Mus musculus Cdkn2c (Cyclin-dependent kinase 4 inhibitor C) [Q60772]

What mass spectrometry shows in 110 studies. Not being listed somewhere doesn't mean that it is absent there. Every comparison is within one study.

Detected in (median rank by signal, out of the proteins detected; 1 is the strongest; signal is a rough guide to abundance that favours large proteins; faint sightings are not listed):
• GT1-7 cells — rank 890 of 3700 (1 study)
• gonadal adipose tissue — rank 1500 of 6400 (1 study)
• Hoxb8-FL cells — rank 990 of 2600 (1 study)
• RAW264.7 cells — rank 1600 of 4900 (1 study)
• subcutaneous white adipose tissue — rank 1800 of 6100 (3 studies, 1800 to 2300)
• epididymal white adipose tissue — rank 1900 of 6700 (2 studies, 880 to 3000)
• spinal cord stem cell cultures — rank 2200 of 7700 (1 study)
• reticulocytes — rank 1100 of 2000 (1 study)
• spermatogonia — rank 2600 of 7300 (1 study)
• lung tumor — rank 2400 of 5000 (2 studies, 2000 to 2800)
• astrocytes — rank 2900 of 6800 (2 studies, 2200 to 3600)
• bone marrow inflammatory monocytes — rank 2900 of 6700 (1 study)
• neuroblastoma tumor — rank 3400 of 8200 (2 studies, 2300 to 4400)
• C2C12 myotubes — rank 2700 of 5300 (2 studies, 1500 to 4000)
• peritoneal macrophages — rank 3200 of 6800 (1 study)
• microglia — rank 3000 of 6100 (4 studies, 2400 to 3800)
• muscle — rank 2300 of 3500 (1 study)
• lung — rank 3400 of 7000 (9 studies, middle half 2800 to 3800)
• liver — rank 3200 of 5900 (21 studies, middle half 2600 to 3800)
• heart — rank 3200 of 6000 (3 studies, 1700 to 4100)
• brown adipose tissue — rank 3300 of 6000 (5 studies, 2100 to 5500)
• skin fibroblasts — rank 3100 of 5400 (1 study)
• right atrium — rank 3200 of 5500 (1 study)
• Hepa 1-6 cells — rank 3900 of 7800 (1 study)
• hematopoietic progenitor cells — rank 3600 of 6600 (1 study)
• round spermatids — rank 3500 of 6100 (2 studies, 3000 to 4100)
• Th2 cells — rank 3800 of 7100 (1 study)
• femur — rank 3600 of 6200 (1 study)
• LM3 cells — rank 3500 of 5800 (1 study)
• Ba/F3 cells — rank 3500 of 5700 (1 study)
• pancreatic islets — rank 3600 of 5900 (3 studies, 3000 to 4900)
• gonadal white adipocytes — rank 4100 of 7600 (1 study)
• B16-F10 cells — rank 4000 of 7400 (1 study)
• spleen — rank 4300 of 8200 (6 studies, 2200 to 5100)
• skeletal muscle — rank 4200 of 7500 (2 studies, 3800 to 4500)
• kidney tubules — rank 3900 of 6600 (1 study)
• left atrium — rank 3500 of 5500 (1 study)
• fibroblasts — rank 4300 of 7900 (1 study)
• pelvis — rank 3800 of 6100 (1 study)
• NIH-3T3 cells — rank 3800 of 5700 (5 studies, 2000 to 4100)
• hepatoma cells — rank 4700 of 8600 (1 study)
• glomerulus — rank 4300 of 7400 (2 studies, 3200 to 5500)
• CD8 T cells — rank 4200 of 6800 (2 studies, 3700 to 4800)
• mast cells — rank 4200 of 6600 (1 study)
• ovary — rank 4300 of 6900 (2 studies, 4100 to 4400)
• colon — rank 4800 of 8800 (3 studies, 4700 to 5400)
• embryonic fibroblasts — rank 4500 of 7300 (4 studies, 2200 to 5500)
• spermatocytes — rank 4400 of 7000 (1 study)
• intestine — rank 4600 of 7800 (2 studies, 4300 to 5000)
• splenic red pulp macrophages — rank 4200 of 6400 (1 study)
• liver sinusoidal endothelial cells — rank 4300 of 6500 (1 study)
• kidney — rank 4600 of 7400 (5 studies, 3100 to 5800)
• BV-2 cells — rank 4900 of 8100 (1 study)
• thymus — rank 4800 of 7800 (3 studies, 2400 to 4900)
• MIN6 cells — rank 5000 of 8300 (1 study)
• forearm bone — rank 4400 of 6400 (1 study)
• lung fibroblasts — rank 4800 of 7100 (1 study)
• pancreatic cancer cells — rank 4800 of 7100 (1 study)
• cultured microglia — rank 4900 of 7000 (1 study)
• large intestine — rank 5100 of 7300 (1 study)
• subcutaneous adipose tissue — rank 5700 of 8700 (1 study)
• visceral adipose tissue — rank 5900 of 8700 (1 study)

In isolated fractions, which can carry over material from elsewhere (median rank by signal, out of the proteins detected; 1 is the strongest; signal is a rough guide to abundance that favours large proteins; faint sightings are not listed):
• 8661 pancreatic cancer cells, culture medium — rank 490 of 2600 (1 study)
• 9091 pancreatic cancer cells, culture medium — rank 720 of 2700 (1 study)
• bone marrow, cytoplasm — rank 2100 of 7300 (1 study)

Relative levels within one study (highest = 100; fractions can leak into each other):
• gonadal adipose tissue 100, subcutaneous white adipose tissue 80, kidney 35, lung 21, down to stomach 11

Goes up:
• secreted proteins in concentrated culture supernatant of mouse 9091 pancreatic cancer cells; trametinib plus nintedanib (7 days) vs untreated: 1.8x (n=3)
• primary B cells from mouse lymph nodes; activated vs naive: quantified only in Activated control (n=3)
• splenic CD23+ B cells from mice, purified and stimulated in vitro; TLR9 ligand added vs none, in wild-type B cells stimulated with anti-IgM and anti-CD40: 1.3x (n=4)
• brown adipose tissue of mice; Emc3 knockout vs floxed control: quantified only in Emc3 KO (n=3)
• primary CD4+ T cells from mice transduced with a Foxk1 vector vs primary CD4+ T cells from mice transduced with an empty vector; FOXK1 overexpression vs empty vector, non-stimulated: 1.5x (n=4)
• primary CD4+ T cells from mice transduced with a Foxk1 vector vs primary CD4+ T cells from mice transduced with an empty vector; FOXK1 overexpression vs empty vector, both activated with CD3/CD28 for 48 h: 1.6x (n=4)
• kidney of C57BL/6J mice; 4 weeks vs 1 week of age: 2.1x (n=10)
• liver of male C57BL/6 mice; NPLC0393 vs no NPLC0393, both with CCl4: 1.5x (n=3)
• liver of C57BL/6J mice; 4 weeks vs 1 week of age: 2.1x (n=10)
• acutely isolated (CD11b MACS) microglia from mice; Cln3Δex7/8 homozygous vs control, at 12 months of age: 1.5x (n=4)

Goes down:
• splenic follicular B cells from mice, sorted and activated in culture with anti-IgM and IL-4 for 24 h; Myc knockout vs control: quantified only in Control (n=3)
• primary CD4+ T cells from mice transduced with an empty vector; CD3/CD28 activation for 48 h vs non-stimulated, empty vector: 2.3x (n=4)
• mouse CD8 T cells activated and expanded in culture for 8 days; Dot1l knockout vs wild type: 1.6x (n=4)
• CD8+ T cells from wild-type mice; CD3/CD28 stimulation for 48 h vs not stimulated, Foxk1 knockout: 4.1x (n=4)
• epididymal visceral white adipose tissue of mice; 4 weeks high-fat diet then 4 weeks chow vs 8 weeks regular chow: 3x (n=5)
• liver of male C57BL/6 mice; CCl4 vs olive oil control: 1.4x (n=3)
• livers of adult female mice after 24 h fasting; hepatocyte Tsc1 knockout with RagA GTP vs wild type: 1.3x (n=4)
• distant normal liver tissue of mice with hepatocellular carcinoma; HCC recurrence vs no recurrence: 1.5x (n=7)
• quiescent primary lung fibroblasts from mice, grown to confluence in culture; 32 °C vs 37 °C, both in 350 mOsm/l medium: 1.6x (n=2)
• primary hepatocytes isolated from liver of adult male C57BL/6NTac mice and 2D-cultured vs liver of adult male C57BL/6NTac mice; 24 h 2D culture of primary hepatocytes vs whole liver: 5.6x (n=8)

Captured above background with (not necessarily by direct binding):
• anti-GFP pull-downs from mouse MIN6 cells expressing GFP-liprin-α1 vs anti-GFP pull-downs from mouse MIN6 cells expressing GFP; GFP-liprin-α1 pull-down vs GFP alone, basal glucose: quantified only in Liprin basal (n=3)

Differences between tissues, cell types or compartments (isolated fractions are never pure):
• Mus musculus nuclear extract; kidney vs liver, ZT4: 2.2x higher (n=3)
• Mus musculus nuclear extract; kidney vs liver, ZT7: 2.3x higher (n=3)
• Mus musculus nuclear extract; lung vs liver, ZT7: 4.3x higher (n=3)